**MSMEG_4362 – Universal stress protein family protein in Mycolicibacterium smegmatis**

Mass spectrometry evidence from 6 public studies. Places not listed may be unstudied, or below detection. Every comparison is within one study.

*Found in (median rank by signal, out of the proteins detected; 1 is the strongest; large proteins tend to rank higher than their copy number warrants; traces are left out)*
* cultured cells  no. 530 of 3200 (6 studies, 180 to 1300)

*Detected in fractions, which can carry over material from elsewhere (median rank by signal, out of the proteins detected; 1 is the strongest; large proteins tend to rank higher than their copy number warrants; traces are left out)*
* cultured cells, ribosomes  no. 280 of 3100 (1 study)

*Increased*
* heat shock 45 °C for 3 h vs 37 °C, wild type — Mycolicibacterium smegmatis MC2 155 cultures grown in 7H9 medium — 1.8× (n=3)